# PEX5 – Peroxisomal targeting signal 1 receptor in Homo sapiens (entries 1 to 185 of 370)

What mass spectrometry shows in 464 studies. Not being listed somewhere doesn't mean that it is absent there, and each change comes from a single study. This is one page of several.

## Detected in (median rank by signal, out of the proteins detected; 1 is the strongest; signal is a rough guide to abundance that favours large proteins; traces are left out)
- skeletal muscle myotubes — no. 380 of 3600 (1 study)
- soleus muscle — no. 590 of 5800 (1 study)
- iPSC-derived dopaminergic neurons — no. 960 of 8800 (1 study)
- HCCLM3 cells — no. 1400 of 5800 (1 study)
- colon cancer cells — no. 1500 of 6100 (1 study)
- HFFF-TERT fibroblasts (Homo sapiens with human cytomegalovirus) — no. 1500 of 5800 (1 study)
- LS1034 cells — no. 1900 of 7900 (1 study)
- patient-derived glioblastoma cells — no. 1500 of 4100 (1 study)
- cardiac organoids — no. 1900 of 6600 (1 study)
- RC-K8 cells — no. 2200 of 7800 (1 study)
- RCC4 cells — no. 2000 of 6300 (1 study)
- colorectal cancer organoids — no. 2000 of 6200 (1 study)
- iPSC-derived retinal pigment epithelium — no. 2300 of 7600 (1 study)
- GSC456 glioblastoma stem cells — no. 2200 of 7000 (1 study)
- substantia nigra — no. 1900 of 5000 (2 studies, 1800 to 2000)
- iPSC-derived neural cells — no. 2400 of 8300 (1 study)
- adrenal gland — no. 2200 of 6900 (2 studies, 1700 to 2700)
- ovarian clear cell carcinoma cells — no. 2100 of 6100 (1 study)
- cortical organoids — no. 2000 of 5400 (2 studies, 1600 to 2400)
- NB1 cells — no. 2500 of 8300 (2 studies, 1400 to 3600)
- HEK293A cells — no. 2000 of 4400 (1 study)
- iPSC-derived midbrain progenitor cells — no. 2500 of 6700 (1 study)
- Flp-In T-REx 293 cells — no. 2800 of 8300 (1 study)
- SaOS-2 cells — no. 2500 of 7000 (1 study)
- H1299 cells — no. 2700 of 7500 (2 studies, 2500 to 3000)
- iPSC-derived neuronal cells — no. 2700 of 7600 (1 study)
- cultured breast cell line — no. 2600 of 6900 (1 study)
- U2OS cells — no. 2600 of 6600 (12 studies, middle half 2400 to 3200)
- LM2 cells — no. 2700 of 7400 (1 study)
- GP2d cells — no. 2500 of 6200 (1 study)
- A1847 cells — no. 2100 of 4400 (1 study)
- skin fibroblasts — no. 2800 of 7300 (2 studies, 1600 to 4000)
- fibroblasts — no. 2500 of 6000 (2 studies, 950 to 4100)
- KBM-7 cells — no. 2800 of 7500 (1 study)
- cancer cell lines — no. 2700 of 6900 (2 studies, 1900 to 3500)
- cancer-associated fibroblasts — no. 2700 of 6700 (2 studies, 2300 to 3100)
- NCI-H2030 cells — no. 2600 of 6200 (1 study)
- RKO cells — no. 2900 of 7000 (3 studies, 2700 to 3200)
- pancreatic cancer cells — no. 2900 of 7000 (2 studies)
- peripheral blood AML blasts — no. 2600 of 5500 (1 study)
- medulloblastoma — no. 3100 of 7700 (2 studies, 2800 to 3300)
- LPS141 cells — no. 2900 of 6600 (1 study)
- OCI-AML2 cells — no. 1800 of 2700 (1 study)
- AML blasts — no. 2500 of 5000 (1 study)
- cerebral organoids — no. 3000 of 7200 (4 studies, 2900 to 3300)
- cervical squamous cell carcinoma cells — no. 2800 of 6300 (1 study)
- stem cell-derived cardiomyocyte aggregates — no. 2200 of 4000 (1 study)
- Panc 10.05 cells — no. 2600 of 5500 (1 study)
- Flp-In 293 cells — no. 3100 of 7700 (1 study)
- NT2-D1 cells — no. 2500 of 4800 (1 study)
- kidney tubules — no. 2600 of 5000 (1 study)
- MFM223 and MDA-MB-231 cells — no. 3000 of 6900 (1 study)
- sperm — no. 3000 of 6800 (2 studies, 2500 to 3500)
- LNCaP cells — no. 2900 of 6300 (5 studies, 2300 to 4500)
- medulloblastoma tumor — no. 3300 of 8300 (1 study)
- lentoid bodies — no. 3400 of 8700 (1 study)
- PANC-1 cells — no. 3300 of 8200 (2 studies, 1500 to 5200)
- skin — no. 2700 of 5400 (1 study)
- 1321N1 cells — no. 3800 of 11000 (1 study)
- germinal vesicle oocytes — no. 2900 of 6000 (1 study)
- SUM159PT cells — no. 2800 of 5600 (5 studies, 2600 to 3800)
- HUVEC-CS cells — no. 2900 of 5900 (1 study)
- Caco-2 cells — no. 3100 of 6800 (3 studies, 1500 to 5100)
- retinal pigment epithelium — no. 3200 of 7100 (1 study)
- MEL202 R625G-DEG cells — no. 3400 of 7900 (1 study)
- lung microvascular endothelial cells — no. 2600 of 4600 (1 study)
- OCI-Ly1 cells — no. 3400 of 7900 (1 study)
- HL-60 cells — no. 2800 of 5500 (4 studies, 2200 to 4000)
- hepatocytes — no. 2500 of 4500 (5 studies, 2000 to 2900)
- PEER cells — no. 2200 of 3400 (1 study)
- melanoma cells — no. 3300 of 7400 (1 study)
- Jurkat cells — no. 3200 of 6800 (11 studies, middle half 2300 to 3600)
- A2780 cells — no. 3400 of 7600 (2 studies, 3100 to 3600)
- pluripotent stem cell-derived neurons — no. 2500 of 4100 (1 study)
- cartilage chondrocytes — no. 2200 of 3100 (1 study)
- 2-cell embryo — no. 3000 of 6100 (1 study)
- tumor pericytes — no. 2900 of 5600 (1 study)
- HEK293 cells — no. 3300 of 7100 (31 studies, middle half 2700 to 3900)
- heart left ventricle — no. 3200 of 6800 (2 studies, 1400 to 5000)
- JJN-3 cells — no. 3600 of 8400 (1 study)
- SNU-C5 cells (Homo sapiens with Escherichia coli) — no. 3800 of 9100 (1 study)
- HAP1 cells — no. 3400 of 7100 (8 studies, middle half 2600 to 4000)
- synovial fibroblasts — no. 3100 of 6000 (1 study)
- granulosa cells — no. 3100 of 5700 (1 study)
- Kasumi-1 cells — no. 2700 of 4500 (2 studies, 1900 to 3600)
- SW480 cells — no. 3600 of 7900 (5 studies, 2700 to 5900)
- THP-1 macrophages (Homo sapiens with Vaccinia virus) — no. 3500 of 7200 (1 study)
- lung adenocarcinoma cells — no. 3500 of 7100 (2 studies, 3400 to 3500)
- SK-BR-3 cells — no. 3100 of 5700 (2 studies, 2600 to 3600)
- iPSC-derived astrocytes — no. 3400 of 6900 (2 studies, 2100 to 4800)
- HEK293 Flp-In cells — no. 3800 of 8400 (1 study)
- jejunal enteroids — no. 3400 of 6700 (1 study)
- iPS cells — no. 3400 of 6600 (2 studies, 2200 to 4500)
- HEK293T cells — no. 3500 of 7000 (23 studies, middle half 3000 to 4000)
- liver — no. 3000 of 5100 (10 studies, middle half 2700 to 3200)
- CCRF-CEM cells — no. 2500 of 3600 (1 study)
- iPSC-derived neurons — no. 3500 of 6900 (5 studies, 2200 to 4200)
- OV81.2 cells — no. 3600 of 7200 (1 study)
- SW1463 cells — no. 3900 of 8600 (1 study)
- OV231 cells — no. 3600 of 7200 (1 study)
- iPSC-derived midbrain dopaminergic neurons — no. 3500 of 6800 (2 studies, 3200 to 3800)
- MIA PaCa-2 cells — no. 3400 of 6500 (6 studies, 2600 to 4300)
- peripheral blood leukemia cells — no. 3200 of 5800 (1 study)
- exocrine pancreas — no. 3500 of 6700 (1 study)
- Ewing sarcoma xenograft tumors (Homo sapiens with Mus musculus) — no. 3200 of 5600 (1 study)
- SK-N-BE(2) cells — no. 3500 of 6800 (2 studies, 3300 to 3700)
- 1BR3-hTERT cells — no. 3700 of 7400 (1 study)
- BE(2)-C cells — no. 3700 of 7400 (1 study)
- SNU-C5 cells — no. 3800 of 8000 (1 study)
- liver spheroids — no. 3300 of 5900 (1 study)
- differentiated neural progenitor cells — no. 3300 of 5900 (1 study)
- THP-1 macrophages — no. 3400 of 6300 (2 studies, 3000 to 3800)
- temporal cortex — no. 2800 of 4300 (1 study)
- glioma stem cells — no. 4000 of 8500 (2 studies, 3600 to 4300)
- MCF10A cells — no. 3700 of 7300 (4 studies, 3500 to 4400)
- SH-SY5Y cells — no. 3800 of 7500 (12 studies, middle half 3600 to 4600)
- pancreatic islets — no. 3600 of 6900 (1 study)
- prefrontal cortex — no. 4000 of 8500 (1 study)
- Huh7 cells — no. 3800 of 7800 (6 studies, 3100 to 4400)
- MCF-7 cells — no. 3800 of 7700 (8 studies, middle half 3000 to 4400)
- UM-UC-3 cells — no. 3100 of 5200 (1 study)
- HaCaT cells — no. 4100 of 9000 (2 studies, 3300 to 5000)
- Ishikawa cells — no. 2700 of 3900 (1 study)
- induced neurons — no. 3800 of 7600 (3 studies, 1800 to 3900)
- LS180 cells — no. 4600 of 11000 (1 study)
- NCI-H1568 cells — no. 3700 of 7200 (1 study)
- DAOY cells — no. 3700 of 7000 (1 study)
- right atrium — no. 3200 of 5200 (1 study)
- OVCAR-8 cells — no. 3600 of 6600 (1 study)
- HD-MB03 cells — no. 2900 of 4300 (2 studies, 2300 to 3500)
- hTERT RPE-1 cells — no. 3700 of 7100 (3 studies, 2600 to 5100)
- bone marrow mesenchymal stromal cells — no. 3400 of 5800 (1 study)
- EA.hy926 cells — no. 3900 of 7900 (2 studies, 3900 to 4000)
- PC-3 cells — no. 3800 of 7500 (5 studies, 3300 to 4300)
- dermal fibroblasts — no. 3400 of 5800 (3 studies, 3200 to 3500)
- cultured adipocytes — no. 3400 of 6000 (1 study)
- aortic endothelial cells — no. 4100 of 8600 (1 study)
- 22Rv1 cells — no. 3400 of 6000 (5 studies, 2700 to 3500)
- TT cells — no. 4000 of 8100 (1 study)
- T24 cells — no. 3600 of 6400 (2 studies, 1700 to 5400)
- SK-N-BE(2)-C cells — no. 3100 of 4700 (1 study)
- NCI-H929 cells — no. 4100 of 8500 (1 study)
- breast tumor — no. 3400 of 5700 (2 studies, 2900 to 3800)
- lymphoma cell lines — no. 4300 of 9100 (1 study)
- double-positive cells — no. 3400 of 5800 (1 study)
- ES-2 cells — no. 3100 of 4800 (1 study)
- HPAC cells — no. 3500 of 6100 (1 study)
- hippocampal graft (Homo sapiens with Mus musculus) — no. 3900 of 7600 (1 study)
- neural stem cells — no. 4100 of 8400 (2 studies, 3200 to 5100)
- white matter — no. 3700 of 6900 (1 study)
- MCF7 and T47D cells — no. 3900 of 7400 (1 study)
- A549 cells — no. 3900 of 7500 (14 studies, middle half 3300 to 4200)
- neurons — no. 3400 of 5800 (1 study)
- MV4-11 cells — no. 3700 of 6700 (5 studies, 1200 to 4600)
- MM.1S cells — no. 3800 of 7000 (3 studies, 3000 to 4800)
- H460 cells — no. 3700 of 6500 (1 study)
- hepatic stellate cells — no. 3700 of 6400 (1 study)
- lung endothelial cells — no. 4200 of 8500 (1 study)
- GAMG cells — no. 3800 of 7000 (2 studies, 3300 to 4300)
- endothelial colony forming cells — no. 4200 of 8300 (1 study)
- iPSC-derived cardiomyocytes — no. 3700 of 6400 (4 studies, 2400 to 5100)
- T-ALL cells — no. 4000 of 7500 (1 study)
- skin tumor — no. 3700 of 6500 (1 study)
- telencephalic organoids — no. 3500 of 5900 (1 study)
- HCT116 cells — no. 3700 of 6500 (16 studies, middle half 3200 to 4100)
- cerebral cortex — no. 3400 of 5500 (1 study)
- KYSE-270 cells — no. 4200 of 8300 (1 study)
- gingival fibroblasts (Homo sapiens with Human alphaherpesvirus 1) — no. 3400 of 5200 (1 study)
- A549-ACE2 cells (Homo sapiens with Severe acute respiratory syndrome coronavirus 2) — no. 3500 of 5700 (2 studies)
- fibroblasts (Homo sapiens with Murine respirovirus) — no. 4000 of 7300 (1 study)
- MDA-MB-231 cells — no. 3800 of 6500 (10 studies, middle half 2600 to 4400)
- hippocampus — no. 3200 of 4800 (1 study)
- SK-MEL-28 cells — no. 4900 of 11000 (1 study)
- COR-L24 cells — no. 4300 of 8500 (1 study)
- HUVEC — no. 4300 of 8500 (3 studies, 4200 to 4400)
- kidney tubulointerstitium — no. 3900 of 6800 (1 study)
- liver endothelial cells — no. 4300 of 8400 (1 study)
- kidney tubular epithelial cells — no. 4500 of 9200 (1 study)
- synovial membrane — no. 3900 of 7000 (1 study)
- OVSAHO cells — no. 3300 of 5000 (1 study)
- colorectal tumor — no. 4700 of 10000 (1 study)
- A549-ACE2 cells — no. 3600 of 5700 (2 studies)
- fibroblasts (Homo sapiens with human cytomegalovirus) — no. 3900 of 6600 (1 study)
- mesenchymal stem cells — no. 4100 of 7500 (1 study)
- BLM cells — no. 4200 of 7700 (1 study)